# IST1 IST1 homolog, Homo sapiens [P53990] (entries 1 to 241 of 967)

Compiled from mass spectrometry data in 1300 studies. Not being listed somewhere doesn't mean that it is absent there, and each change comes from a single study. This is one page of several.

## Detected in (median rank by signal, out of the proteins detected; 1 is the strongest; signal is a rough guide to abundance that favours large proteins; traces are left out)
• iPSC-derived dopaminergic neurons [#180 of 8800 (1 study)]
• Mast97 cells [#560 of 8700 (1 study)]
• double-positive cells [#500 of 5800 (1 study)]
• SCC13 cells [#470 of 4400 (1 study)]
• MAST109 cells [#700 of 8700 (1 study)]
• KCNR cells [#700 of 8700 (1 study)]
• telencephalic organoids [#600 of 5900 (1 study)]
• neurons [#600 of 5800 (1 study)]
• VL-17A cells [#620 of 6100 (1 study)]
• iPSC-derived neuronal cells [#700 of 7600 (1 study)]
• synovial membrane [#670 of 7000 (1 study)]
• mammary xenograft tumor (Homo sapiens with Mus musculus) [#730 of 8100 (1 study)]
• skin-derived mast cells [#560 of 4100 (1 study)]
• peripheral blood mononuclear cells [#680 of 5900 (5 studies, 670 to 1200)]
• CD4+CCR6+ T cells [#630 of 5000 (1 study)]
• urine [#310 of 1100 (11 studies, middle half 260 to 440)]
• B cells [#510 of 2900 (3 studies, 460 to 1600)]
• colon goblet cells [#790 of 6800 (1 study)]
• neural progenitor cells [#730 of 5700 (5 studies, 490 to 1100)]
• microglia [#830 of 7200 (1 study)]
• cartilage chondrocytes [#550 of 3100 (1 study)]
• cancer cell lines [#830 of 6900 (2 studies, 750 to 900)]
• induced neurons [#780 of 5900 (5 studies, 650 to 1100)]
• retinal pigment epithelium [#870 of 7100 (1 study)]
• MCF7 and T47D cells [#900 of 7400 (1 study)]
• stratum corneum [#660 of 3500 (1 study)]
• infected red blood cells (Plasmodium falciparum with Homo sapiens) [#490 of 1900 (1 study)]
• UM-UC-3 cells [#820 of 5200 (1 study)]
• THP-1 macrophages (Homo sapiens with Vaccinia virus) [#960 of 7200 (1 study)]
• blood platelets [#590 of 2600 (4 studies, 400 to 760)]
• intestinal epithelial cell monolayers [#860 of 5500 (1 study)]
• SK-MEL-147 cells [#1000 of 8000 (1 study)]
• KM12SM cells [#960 of 6700 (1 study)]
• cortical organoids [#840 of 4800 (5 studies, 700 to 1700)]
• pancreatic duct-like organoids [#870 of 5200 (2 studies, 860 to 880)]
• bronchoalveolar lavage fluid [#700 of 3200 (2 studies, 650 to 750)]
• mobilized peripheral blood CD34+ cells [#1100 of 8300 (1 study)]
• iPSC-derived neural cells [#1100 of 8300 (1 study)]
• A549-ACE2 cells (Homo sapiens with Severe acute respiratory syndrome-related coronavirus) [#940 of 5700 (1 study)]
• MNT-1 cells [#950 of 5800 (2 studies, 570 to 1300)]
• naive B cells [#720 of 3300 (2 studies, 430 to 1000)]
• KM12C cells [#1000 of 6800 (1 study)]
• adipose tissue mast cells [#690 of 3000 (1 study)]
• iPSC-derived astrocytes (Homo sapiens with JC polyomavirus) [#1100 of 7600 (1 study)]
• AC16 cells (Homo sapiens with Severe acute respiratory syndrome coronavirus 2) [#840 of 4400 (1 study)]
• lymphoma cell lines [#1200 of 9100 (1 study)]
• induced pluripotent stem cells [#1100 of 7000 (20 studies, middle half 1000 to 1600)]
• blood [#760 of 3400 (1 study)]
• bile duct [#880 of 4600 (1 study)]
• skin tumor [#1000 of 6500 (1 study)]
• CD4+ CAR-T cells [#940 of 5100 (1 study)]
• chronic lymphocytic leukemia cells [#810 of 3800 (3 studies, 810 to 880)]
• trophectoderm-like cells [#1200 of 8600 (1 study)]
• leukemic stem/progenitor cells [#1200 of 7800 (1 study)]
• blastocyst [#1000 of 5800 (1 study)]
• Merkel cell carcinoma xenograft tumor (Homo sapiens with Mus musculus) [#1400 of 11000 (1 study)]
• HaCaT cells (Homo sapiens with Human alphaherpesvirus 1) [#1000 of 5800 (1 study)]
• BT-20 cells [#1100 of 6000 (2 studies, 480 to 1600)]
• U1 cells (Homo sapiens with Human immunodeficiency virus 1) [#1100 of 6400 (1 study)]
• HK-2 cells (Homo sapiens with Severe acute respiratory syndrome coronavirus 2) [#910 of 4300 (1 study)]
• pluripotent stem cells [#1000 of 5600 (1 study)]
• skin mast cells [#750 of 2900 (1 study)]
• leukocytes [#410 of 880 (1 study)]
• KM12L4a cells [#1000 of 5600 (1 study)]
• OV81.2 cells [#1200 of 7200 (1 study)]
• T2 cells [#960 of 4700 (1 study)]
• mesangial cells [#1200 of 6800 (1 study)]
• CD34+ hematopoietic stem/progenitor cells [#1200 of 7000 (1 study)]
• anterior lens capsule [#1100 of 5500 (1 study)]
• transplanted colon organoids [#980 of 4700 (1 study)]
• lentoid bodies [#1300 of 8700 (1 study)]
• iPSC-derived microglia [#990 of 4800 (4 studies, 900 to 1100)]
• colorectal cancer organoids [#1100 of 6200 (3 studies, 470 to 2300)]
• pancreatic neuroendocrine neoplasm [#1200 of 7000 (1 study)]
• neural stem cells [#1300 of 8400 (2 studies, 1000 to 1600)]
• EBC-1 cells [#1200 of 7100 (1 study)]
• tear fluid [#800 of 3000 (5 studies, 520 to 1300)]
• monocyte-derived mature dendritic cells [#920 of 3900 (1 study)]
• blood serum [#540 of 1300 (1 study)]
• iPSC-derived midbrain dopaminergic neurons [#1200 of 6800 (2 studies, 1000 to 1400)]
• hematopoietic stem cells [#870 of 3500 (1 study)]
• BLM cells [#1300 of 7700 (1 study)]
• A549-hACE2 cells [#1200 of 6700 (1 study)]
• uterine fluid [#740 of 2400 (1 study)]
• H9 embryonic stem cells [#1000 of 4600 (1 study)]
• brain organoids (Homo sapiens with Oropouche virus) [#1100 of 5200 (1 study)]
• T-ALL cells [#1300 of 7500 (1 study)]
• monocyte-derived mature dendritic cells (Homo sapiens with Human alphaherpesvirus 2) [#940 of 3900 (1 study)]
• monocyte-derived mature dendritic cells (Homo sapiens with Human alphaherpesvirus 1) [#950 of 3900 (1 study)]
• conventional CD4+ T cells [#830 of 3000 (1 study)]
• red blood cells [#430 of 800 (4 studies, 350 to 520)]
• regulatory T cells [#850 of 3100 (1 study)]
• neural stem cell spheroids [#790 of 2600 (1 study)]
• CD3+ T cells [#850 of 3100 (1 study)]
• HEL cells [#1100 of 5500 (1 study)]
• monocytes [#830 of 2900 (4 studies, 710 to 1300)]
• NCI-H1975 cells [#1400 of 7900 (1 study)]
• bone marrow leukemic blasts [#720 of 2200 (1 study)]
• lung microvascular endothelial cells [#1100 of 4600 (1 study)]
• platelets [#900 of 3300 (6 studies, 620 to 1400)]
• Panc 10.05 cells [#1200 of 5500 (1 study)]
• SK-N-SH cells (Homo sapiens with Severe acute respiratory syndrome coronavirus 2) [#1100 of 4600 (1 study)]
• LS1034 cells [#1400 of 7900 (1 study)]
• amniotic fluid cells [#660 of 1800 (3 studies, 600 to 1600)]
• induced regulatory T cells [#940 of 3500 (1 study)]
• naive T cells [#1200 of 5400 (1 study)]
• testis [#1200 of 5700 (1 study)]
• neutrophils [#880 of 3100 (4 studies, 750 to 1500)]
• differentiated neural progenitor cells [#1200 of 5900 (1 study)]
• SiHa cells (Homo sapiens with Human papillomavirus type 16) [#1000 of 3900 (1 study)]
• brainstem organoids [#880 of 3000 (1 study)]
• THP-1 macrophages [#1100 of 4800 (8 studies, middle half 920 to 1400)]
• SW620 cells [#1300 of 6500 (5 studies, 690 to 1500)]
• jejunal enterocytes [#1300 of 6200 (1 study)]
• monocytes (Homo sapiens with Zika virus) [#860 of 2800 (1 study)]
• cervical squamous cell carcinoma cells [#1300 of 6300 (1 study)]
• SNU-C5 cells [#1400 of 8000 (1 study)]
• NCI-H23 cells [#1200 of 5400 (2 studies, 1000 to 1400)]
• aortic valve [#1000 of 3800 (1 study)]
• TEX cells [#1300 of 6800 (1 study)]
• ERα-CALUX cells [#1100 of 4700 (1 study)]
• memory T cells [#1200 of 5500 (1 study)]
• A549-hACE2 cells (Homo sapiens with Severe acute respiratory syndrome coronavirus 2) [#1300 of 6700 (1 study)]
• pancreatic tumor [#1200 of 5100 (4 studies, 880 to 1200)]
• CD4+ T cells [#1400 of 7700 (3 studies, 990 to 3200)]
• colon submucosa/wall [#890 of 3000 (1 study)]
• A549 cells (Homo sapiens with Simian adenovirus Y25 with Severe acute respiratory syndrome coronavirus 2) [#1300 of 6400 (1 study)]
• SNU-C5 cells (Homo sapiens with Escherichia coli) [#1600 of 9100 (1 study)]
• colon organoids [#940 of 3300 (3 studies, 710 to 1900)]
• kidney tubular epithelial cells [#1600 of 9200 (1 study)]
• HFFF-TERT fibroblasts [#1400 of 6900 (2 studies, 960 to 1800)]
• cardiac endothelial cells [#1500 of 8400 (1 study)]
• endothelial colony forming cells [#1500 of 8300 (1 study)]
• lung [#1000 of 4000 (8 studies, middle half 1000 to 1300)]
• tumor [#1300 of 6200 (1 study)]
• A549 cells [#1300 of 6200 (29 studies, middle half 1100 to 1900)]
• choroid plexus organoids [#1300 of 6300 (1 study)]
• HL-60 cells [#1200 of 5400 (5 studies, 700 to 2600)]
• cerebral organoids [#1300 of 5700 (8 studies, middle half 980 to 1500)]
• mature monocyte-derived dendritic cells [#1000 of 3800 (1 study)]
• MEL202 R625G-DEG cells [#1500 of 7900 (1 study)]
• prefrontal cortex [#1600 of 8500 (1 study)]
• NCI-H2030 cells [#1300 of 5600 (2 studies, 1000 to 1500)]
• Huh7 cells (Homo sapiens with SARS coronavirus) [#1400 of 6500 (1 study)]
• JJN-3 cells [#1600 of 8400 (1 study)]
• patient-derived tumoroids [#1400 of 6600 (1 study)]
• pleura [#1300 of 5500 (1 study)]
• CD8+ CAR-T cells [#1400 of 6400 (1 study)]
• pancreatic stellate cells [#1100 of 4200 (1 study)]
• HFFF-TERT fibroblasts (Homo sapiens with Vaccinia virus) [#1400 of 6900 (2 studies, 1100 to 1800)]
• HepAD38 cells [#1100 of 4400 (1 study)]
• RCC4 cells [#1400 of 6300 (1 study)]
• blood neutrophils [#1100 of 3800 (9 studies, middle half 900 to 1400)]
• mature monocyte-derived dendritic cells (Homo sapiens with human herpesvirus 2) [#1100 of 3800 (1 study)]
• blood outgrowth endothelial cells [#1600 of 8300 (1 study)]
• HepG2 cells [#1300 of 6000 (20 studies, middle half 1100 to 1900)]
• SEM cells [#1600 of 8100 (1 study)]
• A1847 cells [#1200 of 4400 (1 study)]
• AMO-1 cells [#1100 of 3900 (2 studies, 1000 to 1200)]
• Calu-3 cells (Homo sapiens with Severe acute respiratory syndrome coronavirus 2) [#1500 of 7400 (4 studies, 1400 to 1700)]
• H460 cells [#1400 of 6500 (1 study)]
• renal proximal tubular epithelial cells [#1500 of 7500 (1 study)]
• OPM-2 cells [#1600 of 8100 (1 study)]
• LS180 cells [#1800 of 11000 (1 study)]
• pancreatic β-like cell spheroids [#860 of 2400 (1 study)]
• Huh7 cells [#1500 of 7200 (11 studies, middle half 1100 to 2100)]
• AML cells [#1400 of 5800 (4 studies, 1100 to 1600)]
• BT-474 cells [#1400 of 5800 (4 studies, 1200 to 2400)]
• substantia nigra [#1300 of 5000 (2 studies, 1200 to 1400)]
• head and neck squamous cell carcinoma tumor [#1700 of 9200 (1 study)]
• thoracic aorta [#1500 of 6800 (1 study)]
• enteroids [#1400 of 6300 (1 study)]
• embryonic stem cells [#1500 of 7100 (6 studies, 730 to 2000)]
• liver endothelial cells [#1700 of 8400 (1 study)]
• TT cells [#1600 of 8100 (1 study)]
• iPSC-derived cardiomyocyte differentiation culture [#1200 of 4400 (1 study)]
• iPSC-derived macrophages [#1200 of 4500 (4 studies, 1100 to 1300)]
• glioblastoma tumor [#1000 of 3100 (1 study)]
• fibroblasts (Homo sapiens with human cytomegalovirus) [#1500 of 6600 (1 study)]
• glioblastoma cells [#1300 of 5000 (6 studies, 580 to 2600)]
• OVCAR-8 cells [#1400 of 6000 (3 studies, 1300 to 2200)]
• iPSC-derived podocytes [#1100 of 3400 (1 study)]
• A431 cells [#1400 of 6200 (4 studies, 1300 to 2300)]
• NT2-D1 cells [#1300 of 4800 (1 study)]
• OECM-1 cells [#1500 of 6700 (1 study)]
• reticulocytes [#630 of 1200 (1 study)]
• MCF-7 cells [#1300 of 5000 (27 studies, middle half 1000 to 1600)]
• MRC-5 cells (Homo sapiens with Simian adenovirus Y25 with Severe acute respiratory syndrome coronavirus 2) [#1400 of 5900 (1 study)]
• Caco-2 cells [#1300 of 4900 (6 studies, 740 to 2100)]
• prostate cancer organoids [#1600 of 7100 (1 study)]
• intestinal organoid monolayers (Homo sapiens with microbial community) [#1500 of 6300 (1 study)]
• SKOV3-IP1 cells [#1500 of 6300 (1 study)]
• AC16 cells [#1500 of 6500 (2 studies, 1400 to 1600)]
• renal proximal tubular epithelial cells (Homo sapiens with BK polyomavirus) [#1600 of 7500 (1 study)]
• OKF6/TERT1 cells [#1200 of 4100 (1 study)]
• Caco-2 cells (Homo sapiens with Severe acute respiratory syndrome coronavirus 2) [#1300 of 5100 (4 studies, 1200 to 2200)]
• PSN1 cells [#1800 of 8900 (1 study)]
• kidney cortex [#1300 of 4600 (2 studies, 1100 to 1400)]
• brain endothelial cells [#1700 of 8500 (1 study)]
• HMy2.C1R cells [#1700 of 7700 (1 study)]
• LNCaP AI cells [#1500 of 6700 (1 study)]
• low-grade serous ovarian carcinoma cell lines [#1400 of 5500 (1 study)]
• pancreatic tumor epithelium [#1100 of 3200 (1 study)]
• melanoma [#1600 of 7300 (3 studies, 630 to 1800)]
• germinal vesicle oocytes [#1500 of 6000 (1 study)]
• kidney tubulointerstitium [#1600 of 6800 (1 study)]
• hESC-derived organoids [#1600 of 7200 (1 study)]
• stem cell-derived cardiomyocyte aggregates [#1200 of 4000 (1 study)]
• Patu-T cells [#1000 of 2800 (1 study)]
• colon [#1300 of 4400 (7 studies, 910 to 1700)]
• H1792 cells [#1000 of 2900 (1 study)]
• ovarian tumor [#1600 of 7300 (3 studies, 1000 to 1800)]
• C3A cells [#1100 of 3400 (1 study)]
• bone marrow [#1200 of 3800 (2 studies, 1100 to 1300)]
• HPAC cells [#1200 of 4100 (2 studies, 1200 to 1300)]
• mature monocyte-derived dendritic cells (Homo sapiens with human herpesvirus 1) [#1200 of 3800 (1 study)]
• exocrine pancreas parenchyma [#960 of 2500 (1 study)]
• liver metastasis [#1600 of 7000 (1 study)]
• Calu-3 cells [#1700 of 7400 (2 studies, 1400 to 1900)]
• GP2d cells [#1500 of 6200 (1 study)]
• Ewing sarcoma cells [#1700 of 7300 (1 study)]
• EA.hy926 cells [#1700 of 7900 (2 studies, 1600 to 1900)]
• iPSC-derived retinal pigment epithelium [#1700 of 7600 (1 study)]
• lung endothelial cells [#1800 of 8500 (1 study)]
• A-498 cells [#1700 of 7400 (1 study)]
• terminal ileum [#760 of 1500 (1 study)]
• HaCaT cells [#1400 of 4900 (6 studies, 1100 to 2900)]
• hippocampus [#1300 of 4100 (4 studies, 880 to 1700)]
• SH-SY5Y cells [#1700 of 7500 (12 studies, middle half 1400 to 2200)]
• MOLT-4 cells [#1500 of 5600 (2 studies, 1100 to 1800)]
• HUVEC [#1500 of 6300 (6 studies, 880 to 2600)]
• MUTZ-3 cells [#1300 of 4200 (1 study)]
• monocyte-derived macrophages [#1300 of 4300 (9 studies, middle half 1100 to 1500)]
• lymphoblastoid cells [#1200 of 3600 (2 studies, 1000 to 1300)]
• MEG-01 cells [#1700 of 7300 (2 studies, 1100 to 2300)]
• neuroepithelial stem cells [#1100 of 3200 (1 study)]
• MV4-11 cells [#1600 of 6300 (6 studies, 910 to 2400)]
• kidney endothelial cells [#1800 of 8500 (1 study)]
• semen [#830 of 1800 (1 study)]
• bronchial epithelial cells [#1300 of 4600 (2 studies, 710 to 2000)]
• ReN-derived astrocytes [#950 of 2300 (1 study)]